Macrophage scavenger receptor 1 (Msr1) in Rattus norvegicus

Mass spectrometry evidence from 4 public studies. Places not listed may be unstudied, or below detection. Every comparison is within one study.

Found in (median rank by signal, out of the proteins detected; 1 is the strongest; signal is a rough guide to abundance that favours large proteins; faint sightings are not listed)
• NR8383 cells | #2200 of 6000 (1 study)
• liver | #3800 of 5600 (2 studies, 2600 to 4900)

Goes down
• angiotumoroids of primary rat breast tumor cells co-cultured with adipose-derived microvascular fragments in low-attachment culture vs spheroids of rat adipose-derived microvascular fragments grown in low-attachment culture; angiotumoroid (tumor cells plus microvascular fragments) vs microvascular fragment spheroid: quantified only in MVF spheroid (n=4)